## LOC541714 – 5-methyltetrahydropteroyltriglutamate--homocysteine S-methyltransferase in Zea mays [B8A1R8]

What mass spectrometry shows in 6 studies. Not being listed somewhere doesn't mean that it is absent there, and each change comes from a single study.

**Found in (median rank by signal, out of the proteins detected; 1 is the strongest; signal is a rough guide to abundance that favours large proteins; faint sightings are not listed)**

- root; #40 of 1000 (3 studies, 13 to 92)
- root (Zea mays with Herbaspirillum seropedicae); #48 of 1000 (1 study)
- callus; #290 of 1400 (1 study)
- embryo; #340 of 1700 (1 study)
- leaf; #500 of 1500 (3 studies, 390 to 520)

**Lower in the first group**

- leaves of drought-sensitive popcorn inbred line L61 (Zea mays var. everta); water stress vs well-watered: 1.6-fold (n=3)
- leaves of popcorn maize seedlings of the osmotic-sensitive inbred line 1877-3; PEG osmotic stress vs control in sensitive line: 1.5-fold (n=3)